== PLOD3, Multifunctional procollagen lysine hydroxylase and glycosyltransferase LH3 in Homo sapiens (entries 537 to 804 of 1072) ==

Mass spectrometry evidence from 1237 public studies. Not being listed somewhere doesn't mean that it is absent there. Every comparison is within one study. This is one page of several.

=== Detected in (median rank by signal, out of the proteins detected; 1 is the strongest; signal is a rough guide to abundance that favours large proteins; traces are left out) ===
- esophagus  #2200 of 5900 (2 studies, 1000 to 3400)
- medulloblastoma tumor  #2600 of 8300 (1 study)
- OCI cells  #1500 of 2900 (1 study)
- HEK293 cells  #2300 of 6500 (40 studies, middle half 2000 to 2700)
- tear fluid  #1400 of 2400 (3 studies, 770 to 2000)
- MDA-MB-415 cells  #1800 of 4000 (1 study)
- pancreatic islets  #2200 of 5800 (2 studies)
- ACHN cells  #1700 of 3400 (1 study)
- RC-K8 cells  #2600 of 7800 (1 study)
- embryonic stem cells  #2400 of 7100 (6 studies, 1600 to 3600)
- LGG275 astrocytoma cells  #2100 of 5300 (1 study)
- hepatocyte-like cells  #1700 of 3300 (1 study)
- 143B cells  #2000 of 4500 (1 study)
- lung  #2100 of 5300 (6 studies, 930 to 2500)
- thyroid gland  #1900 of 4100 (2 studies, 1600 to 2200)
- HEK293T cells  #2200 of 5600 (38 studies, middle half 1900 to 2600)
- kidney cortex  #2300 of 6200 (1 study)
- mature monocyte-derived dendritic cells (Homo sapiens with human herpesvirus 1)  #1800 of 3800 (1 study)
- H1792 cells  #1600 of 2900 (1 study)
- ovarian clear cell carcinoma cells  #2300 of 6100 (1 study)
- leukemic stem/progenitor cells  #2600 of 7800 (1 study)
- MKN cells  #1400 of 2200 (1 study)
- sperm  #2000 of 4500 (4 studies, 340 to 3600)
- skin  #2200 of 5200 (3 studies, 820 to 3100)
- differentiated neural progenitor cells  #2300 of 5900 (1 study)
- trophectoderm-like cells  #2800 of 8600 (1 study)
- brain organoids (Homo sapiens with Oropouche virus)  #2200 of 5200 (1 study)
- HPDE cells  #1500 of 2500 (1 study)
- OV81.2 cells  #2500 of 7200 (1 study)
- placental villi (Homo sapiens with Zika virus)  #1700 of 3200 (1 study)
- placental villi  #1700 of 3200 (1 study)
- A549 cells (Homo sapiens with Simian adenovirus Y25 with Severe acute respiratory syndrome coronavirus 2)  #2400 of 6400 (1 study)
- H4 neuroglioma cells  #1800 of 3500 (1 study)
- intracellular in epithelial cells (Pseudomonas aeruginosa with Homo sapiens)  #2000 of 4200 (1 study)
- epithelial cells  #1600 of 2900 (1 study)
- heart  #2000 of 4300 (2 studies, 1800 to 2300)
- BLM cells  #2700 of 7700 (1 study)
- testis  #2300 of 5700 (1 study)
- kidney  #2100 of 4500 (3 studies, 1300 to 2100)
- A549-ACE2 cells (Homo sapiens with Severe acute respiratory syndrome coronavirus 2)  #2300 of 5700 (3 studies, 1700 to 3000)
- Flp-In 293 cells  #2700 of 7700 (1 study)
- medulloblastoma  #2700 of 7700 (2 studies, 2500 to 2900)
- mammary xenograft tumor (Homo sapiens with Mus musculus)  #2800 of 8100 (1 study)
- BT-474 cells  #2400 of 5800 (4 studies, 950 to 4100)
- hepatocytes  #2200 of 5100 (3 studies, 2100 to 2900)
- T-REx-293 cells  #2600 of 7100 (2 studies, 2600 to 2700)
- peripheral blood leukocytes  #2000 of 4100 (1 study)
- CFPAC-1 cells  #1500 of 2300 (1 study)
- HD-MB03 cells  #2100 of 4300 (2 studies, 1900 to 2200)
- NCI-H292 cells  #2400 of 6000 (1 study)
- heart left ventricle  #2600 of 6800 (2 studies, 2400 to 2800)
- LN-18 cells  #1500 of 2300 (1 study)
- RS4;11 cells  #2400 of 5800 (1 study)
- primary hepatocytes  #2300 of 5400 (2 studies, 2000 to 2600)
- CD34+ hematopoietic stem/progenitor cells  #2700 of 7000 (1 study)
- pancreatic β-like cell spheroids  #1600 of 2400 (1 study)
- urine  #1600 of 2400 (3 studies, 1200 to 1600)
- A549-ACE2 cells  #2400 of 5700 (3 studies, 1600 to 2900)
- SKOV3-IP1 cells  #2600 of 6300 (1 study)
- triple-negative breast cancer cells  #1600 of 2300 (1 study)
- imBMEP-A cells  #1900 of 3500 (1 study)
- stem cell-derived cardiomyocyte aggregates  #2000 of 4000 (1 study)
- hepatocyte spheroids  #1900 of 3400 (2 studies, 1700 to 2100)
- KG-1 cells  #2600 of 6000 (1 study)
- MM.1S cells  #2600 of 6400 (6 studies, 1300 to 3900)
- peripheral blood mononuclear cells  #2600 of 6300 (3 studies, 2600 to 4100)
- left ventricle  #2700 of 6700 (2 studies, 2100 to 3300)
- LNCaP AI cells  #2700 of 6700 (1 study)
- A549 cells (Homo sapiens with Influenza B virus)  #2400 of 5300 (1 study)
- visceral adipose tissue  #1700 of 2500 (1 study)
- honeycomb cyst airway  #2000 of 3500 (1 study)
- hepatic progenitor cells  #2000 of 3400 (1 study)
- A431/CCKBR cells  #2000 of 3500 (1 study)
- cardiac organoids  #2400 of 5200 (2 studies, 2400 to 2500)
- HMEC-1 cells  #2000 of 3300 (1 study)
- Panc 10.05 cells  #2500 of 5500 (1 study)
- exocrine pancreas  #2600 of 5800 (2 studies, 2200 to 3100)
- HEK293T cells (Homo sapiens with Severe acute respiratory syndrome coronavirus 2)  #2500 of 5200 (1 study)
- KBM-7 cells  #3000 of 7500 (1 study)
- alveolar type 2 epithelial cells  #1700 of 2600 (1 study)
- HPAC cells  #2700 of 6100 (1 study)
- head and neck squamous cell carcinoma tumor  #3300 of 9200 (1 study)
- iPS cells  #2100 of 3800 (4 studies, 1900 to 2600)
- pancreas  #2800 of 6200 (3 studies, 400 to 3000)
- RMG-1 cells  #1800 of 2500 (1 study)
- KM12L4a cells  #2600 of 5600 (1 study)
- jejunal enterocytes  #2800 of 6200 (1 study)
- NALM-6 cells  #3200 of 8100 (1 study)
- colon mucosa  #2400 of 4600 (2 studies, 2000 to 2800)
- epidermis of skin equivalent  #2100 of 3700 (1 study)
- kidney organoids  #2200 of 3800 (2 studies, 1800 to 2600)
- iPSC-derived neuronal cells  #3100 of 7600 (1 study)
- iPSC-derived neurons  #3100 of 7500 (4 studies, 1800 to 3800)
- SEM cells  #3200 of 8100 (1 study)
- SNU-C5 cells (Homo sapiens with Escherichia coli)  #3400 of 9100 (1 study)
- cortical organoids  #2500 of 4900 (3 studies, 1400 to 3200)
- SQ20B cells  #2100 of 3200 (1 study)
- urinary bladder  #2500 of 4600 (1 study)
- Huh7 xenograft tumor (Homo sapiens with Mus musculus)  #2400 of 4400 (1 study)
- skeletal muscle fibers  #2100 of 3200 (1 study)
- Expi293F cells  #2100 of 3400 (1 study)
- RERF-LC-KJ cells  #2100 of 3300 (1 study)
- transplanted colon organoids  #2500 of 4700 (1 study)
- kidney tubules  #2600 of 5000 (1 study)
- WaGa cells (Homo sapiens with Merkel cell polyomavirus)  #2400 of 4200 (1 study)
- EOL-1 cells  #2800 of 5900 (1 study)
- lymphoma cell lines  #3500 of 9100 (1 study)
- stem cell-derived cerebral organoids  #2800 of 5600 (1 study)
- ECRF24 cells  #2100 of 3300 (1 study)
- induced neurons  #3100 of 6700 (4 studies, 1300 to 3600)
- SNU-C5 cells  #3400 of 8000 (1 study)
- platelets  #2300 of 3800 (2 studies, 2000 to 2600)
- SIG-M5 cells  #2900 of 5800 (1 study)
- MCF7-TR cells  #2100 of 3100 (1 study)
- SK-OV-3 cells  #2600 of 4800 (3 studies, 1600 to 3000)
- pheochromocytoma cells  #2300 of 3600 (1 study)
- SET-2 cells  #3000 of 5900 (1 study)
- HCC1937 cells  #2500 of 4100 (1 study)
- iPSC-derived retinal pigment epithelium  #3400 of 7600 (1 study)
- blood  #2300 of 3400 (1 study)
- ileum  #2300 of 3500 (1 study)
- A549-ACE2 cells (Homo sapiens with Severe acute respiratory syndrome-related coronavirus)  #3000 of 5700 (1 study)
- SD-1 cells  #3000 of 5700 (1 study)
- 2102Ep cells  #2200 of 3200 (1 study)
- CD4+ T cells  #3500 of 7700 (2 studies, 2600 to 4400)
- skin organoid epidermis  #3300 of 7100 (1 study)
- AMO-1 cells  #2900 of 5300 (1 study)
- H9 embryonic stem cells  #2700 of 4600 (1 study)
- 2-cell embryo  #3100 of 6100 (1 study)
- aortic valve  #2500 of 3800 (1 study)
- germinal vesicle oocytes  #3200 of 6000 (1 study)
- MKL-1 cells (Homo sapiens with Merkel cell polyomavirus)  #2600 of 3900 (1 study)
- pluripotent stem cells  #3100 of 5600 (1 study)
- mobilized peripheral blood CD34+ cells  #3800 of 8300 (1 study)
- interventricular septum  #3100 of 5400 (1 study)
- OCI-Ly1 cells  #3700 of 7900 (1 study)
- tonsil  #2900 of 5000 (1 study)
- iPSC-derived cardiomyocyte differentiation culture  #2700 of 4400 (1 study)
- HEL92.1.7 cells  #3200 of 5800 (1 study)
- anterior lens capsule  #3200 of 5500 (1 study)
- neural progenitor cells  #3700 of 7300 (3 studies, 1200 to 3800)
- myocardium  #3400 of 6000 (1 study)
- VCaP cells  #3500 of 6300 (2 studies, 3300 to 3600)
- nasal mucosa  #2800 of 4000 (1 study)
- high-grade glioma  #3000 of 4600 (1 study)
- kidney tubulointerstitium  #3700 of 6800 (1 study)
- skeletal muscle  #3200 of 5100 (1 study)
- CD4+ CAR-T cells  #3400 of 5100 (1 study)
- right atrium  #3400 of 5200 (1 study)
- brain  #3700 of 5700 (2 studies, 3300 to 4100)
- telencephalic organoids  #3800 of 5900 (1 study)
- Jurkat cells  #4400 of 7700 (5 studies, 3600 to 5800)
- blastocyst  #3900 of 5800 (1 study)
- double-positive cells  #3900 of 5800 (1 study)
- CD8+ CAR-T cells  #4100 of 6400 (1 study)
- iPSC-derived dopaminergic neurons  #5400 of 8800 (1 study)
- prefrontal cortex  #5800 of 8500 (1 study)

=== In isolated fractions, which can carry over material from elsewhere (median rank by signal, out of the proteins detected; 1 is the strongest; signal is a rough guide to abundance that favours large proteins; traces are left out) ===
- colorectal cancer organoids, culture medium  #42 of 3700 (1 study)
- LN-229 cells, culture medium  #11 of 200 (1 study)
- HCC4018 cells, culture medium  #48 of 1500 (1 study)
- SW480 cells, culture medium  #78 of 3700 (2 studies, 30 to 130)
- OMM2.5 cells, extracellular vesicles  #52 of 1600 (1 study)
- HBEC3-KT cells, culture medium  #28 of 460 (1 study)
- H3255 cells, culture medium  #41 of 840 (1 study)
- COLO 205 cells, culture medium  #74 of 2200 (1 study)
- AsPC-1 cells, culture medium  #60 of 1300 (1 study)
- RKO cells, culture medium  #85 of 2200 (1 study)
- DiFi cells, supermeres  #62 of 1100 (2 studies, 59 to 64)
- HT-29 cells, culture medium  #88 of 2200 (1 study)
- LoVo cells, culture medium  #89 of 2100 (1 study)
- MIA PaCa-2 cells, culture medium  #99 of 2500 (3 studies, 27 to 120)
- MDA-MB-231 cells, culture medium  #100 of 2700 (3 studies, 98 to 480)
- U937-derived macrophages, culture medium  #28 of 180 (1 study)
- IGR37 cells, insoluble secretome fraction  #43 of 420 (1 study)
- DiFi cells, extracellular nanoparticles  #77 of 1300 (1 study)
- SUIT-2 cells, culture medium  #100 of 1900 (1 study)
- mesenchymal stromal cells, extracellular vesicles  #110 of 2200 (1 study)
- dental pulp stem cells, culture medium  #120 of 2300 (1 study)
- stem cells from human exfoliated deciduous teeth, culture medium  #120 of 2100 (1 study)
- HCC4011 cells, culture medium  #74 of 850 (1 study)
- bone marrow mesenchymal stromal cells, culture medium  #120 of 1900 (1 study)
- MHCCLM3 cells, extracellular vesicles  #100 of 1500 (1 study)
- LS1034 cells, culture medium  #220 of 5700 (1 study)
- hTERT-RPE1 cells, culture medium  #67 of 540 (1 study)
- glioblastoma cells, mitochondria-associated membranes  #260 of 7500 (1 study)
- SW1573 cells, culture medium  #94 of 970 (1 study)
- HT-29 cells, extracellular vesicles  #150 of 2300 (1 study)
- HEK293 cells, culture medium  #110 of 1300 (1 study)
- U2OS cells, mitochondria  #140 of 2100 (1 study)
- cancer-associated fibroblasts, culture medium  #210 of 4100 (1 study)
- HCC4006 cells, culture medium  #100 of 850 (1 study)
- H1703 cells, culture medium  #120 of 1100 (1 study)
- glioblastoma cells, culture medium  #170 of 2300 (2 studies, 55 to 290)
- PANC-1 cells, culture medium  #140 of 1600 (3 studies, 75 to 740)
- ASC52telo cells, extracellular vesicles  #220 of 3700 (1 study)
- HNSCC cell lines, culture medium  #200 of 3000 (1 study)
- SH-SY5Y cells, cell surface  #190 of 2300 (1 study)
- KM12L4a cells, culture medium  #210 of 2700 (1 study)
- SW480 cells, extracellular vesicles  #180 of 2000 (1 study)
- lung cancer cell lines, culture medium  #260 of 4100 (1 study)
- H1650 cells, culture medium  #110 of 730 (1 study)
- HEK293T cells, culture medium  #170 of 1600 (1 study)
- A431 cells, culture medium  #150 of 1100 (1 study)
- HaCaT cells, culture medium  #150 of 1100 (1 study)
- SH-SY5Y cells, extracellular neuromelanin-like granules  #190 of 1900 (1 study)
- HEK293T cells, REEP5-positive ER membrane vesicles  #270 of 3700 (1 study)
- brain microvascular endothelial cells, extracellular vesicles (Homo sapiens with Escherichia coli)  #160 of 1200 (1 study)
- MCF-7 cells, extracellular vesicles  #210 of 2000 (2 studies, 140 to 280)
- HUVEC, culture medium  #260 of 3100 (1 study)
- LN-18 cells, culture medium  #110 of 510 (1 study)
- MCF-7 cells, culture medium  #120 of 580 (1 study)
- pancreatic cancer cell lines, culture medium  #260 of 2900 (2 studies)
- HEK293T cells, SEC61b-positive ER membrane vesicles  #200 of 1700 (1 study)
- fibroblasts, culture medium  #120 of 510 (2 studies, 93 to 140)
- breast fibroblasts, extracellular vesicles  #170 of 1100 (1 study)
- WI-26 fibroblasts, culture medium  #230 of 2000 (1 study)
- MHCC97L cells, extracellular vesicles  #200 of 1500 (1 study)
- H1975 cells, culture medium  #160 of 920 (2 studies, 5 to 320)
- Caco-2 cells, culture medium  #240 of 2100 (2 studies, 180 to 310)
- LoVo cells, extracellular vesicles  #240 of 2000 (1 study)
- adipose-derived stem cells, culture medium  #140 of 700 (1 study)
- K562 cells, mitochondria  #310 of 3100 (1 study)
- engineered vascular tissue, ECM-enriched extract (guanidine)  #500 of 7800 (1 study)
- HCT116 cells, culture medium  #280 of 2400 (2 studies, 210 to 350)
- colorectal cancer cell lines, culture medium  #370 of 4100 (1 study)
- LN-308 cells, culture medium  #190 of 1100 (1 study)
- engineered vascular tissue, soluble extract  #530 of 8100 (1 study)
- metastatic melanoma tissue, extracellular vesicles  #460 of 6000 (1 study)
- adipose-derived mesenchymal stromal cells, culture medium  #180 of 880 (3 studies, 120 to 510)
- A549 cells, culture medium  #330 of 2900 (2 studies, 260 to 400)
- brain microvascular endothelial cells, culture medium  #270 of 1700 (1 study)
- pancreatic cancer stem cells, culture medium  #250 of 1400 (1 study)
- keratinocytes, culture medium  #280 of 1600 (1 study)
- fibroblasts, mitochondria  #340 of 2300 (1 study)
- pancreatic cancer cells, culture medium  #260 of 1300 (1 study)
- foreskin fibroblasts, cytoplasm  #550 of 5900 (1 study)
- NCI-H2081 cells, culture medium  #270 of 1400 (1 study)
- MDA-MB-468 cells, culture medium  #360 of 2400 (1 study)
- cardiac progenitor cells, extracellular vesicles  #240 of 1100 (1 study)
- endometrial stromal cells, culture medium  #180 of 620 (1 study)
- adipocytes, culture medium  #290 of 1600 (1 study)
- fibroblasts, organelles  #600 of 6700 (1 study)
- fibroblasts, organelles (Homo sapiens with Murine respirovirus)  #620 of 6700 (1 study)
- HBEC34-KT cells, culture medium  #280 of 1400 (1 study)
- pancreatic ductal adenocarcinoma cells, secretome  #430 of 3100 (1 study)
- adipocytes, mitochondria  #350 of 2000 (1 study)
- cerebral organoids, extracellular vesicles  #290 of 1300 (1 study)
- COLO 205 cells, extracellular vesicles  #380 of 2100 (1 study)
- fibroblasts, nucleus (Homo sapiens with Murine respirovirus)  #680 of 6600 (1 study)
- Huh7 cells, culture medium  #320 of 1400 (1 study)
- mesenchymal stem cells, culture medium  #260 of 950 (1 study)
- A549 cells, early endosomes (Homo sapiens with Influenza A virus)  #740 of 7400 (1 study)
- fibroblasts, nucleus  #700 of 6600 (1 study)
- brain microvascular endothelial cells, extracellular vesicles  #340 of 1500 (3 studies, 200 to 380)
- RPMI 8226 cells, cell surface  #480 of 2900 (2 studies, 460 to 490)
- IMR-90 cells, soluble fraction  #750 of 7100 (1 study)
- AGS cells, extracellular vesicles  #340 of 1400 (1 study)
- myeloma plasma cells, cell surface  #450 of 2000 (1 study)
- HPDE cells, culture medium  #440 of 2000 (1 study)
- HEK293T cells, microsomes  #860 of 6400 (1 study)
- A549 cells, late endosomes (Homo sapiens with Influenza A virus)  #930 of 7200 (1 study)
- IMR-90 cells, insoluble fraction  #930 of 7300 (1 study)
- pancreatic stellate cells, culture medium  #510 of 2100 (1 study)
- K562 cells, mitochondria soluble fraction  #520 of 2200 (1 study)
- 3D bone model, culture medium  #530 of 2300 (1 study)
- NLF cells, plasma membrane  #740 of 4300 (1 study)
- HEK293 cells, mitochondria  #940 of 6900 (3 studies, 460 to 1200)
- iPSC-derived astrocytes, culture medium  #640 of 3100 (1 study)